yhhJ – Inner membrane transport permease YhhJ in Escherichia coli

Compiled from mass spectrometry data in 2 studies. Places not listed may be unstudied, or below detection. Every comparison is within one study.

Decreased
  Escherichia coli ATCC 25922 grown to early stationary phase in Mueller-Hinton broth | nitroxoline-resistant mutant M1 vs wild type | 1.7-fold (n=4)
  Escherichia coli ATCC 25922 grown to early stationary phase in Mueller-Hinton broth | nitroxoline-resistant mutant M7 vs wild type | 1.9-fold (n=4)
  Escherichia coli ATCC 25922 grown to early stationary phase in Mueller-Hinton broth | nitroxoline-resistant mutant M10 vs wild type | 2.2-fold (n=4)
  Escherichia coli ATCC 25922 cells grown in LB to early stationary phase | corramycin (0.125x MIC) vs DMSO | 1.6-fold (n=4)